Title: Plasmodium falciparum Vacuolar proton pump subunit B (PF3D7_0406100) [Q6ZMA8]

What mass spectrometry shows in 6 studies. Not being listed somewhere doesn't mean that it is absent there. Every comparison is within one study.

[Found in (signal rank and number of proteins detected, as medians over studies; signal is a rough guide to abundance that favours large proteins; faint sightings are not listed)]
* stage V gametocytes — rank 54 of 2300 (1 study)
* cultured cells — rank 210 of 3800 (2 studies, 200 to 220)
* asexual blood stage (Plasmodium falciparum with Homo sapiens) — rank 440 of 5900 (1 study)
* cultured cells (Plasmodium falciparum with Homo sapiens) — rank 460 of 2500 (1 study)
* gametocytes — rank 730 of 4300 (1 study)

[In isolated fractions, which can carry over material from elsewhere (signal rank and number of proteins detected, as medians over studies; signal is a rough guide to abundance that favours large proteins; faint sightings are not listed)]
* gametocytes, 25-35% sucrose fraction — rank 50 of 1600 (1 study)
* gametocytes, 45-60% sucrose fraction — rank 120 of 1700 (1 study)
* gametocytes, 35-45% sucrose fraction — rank 170 of 1700 (1 study)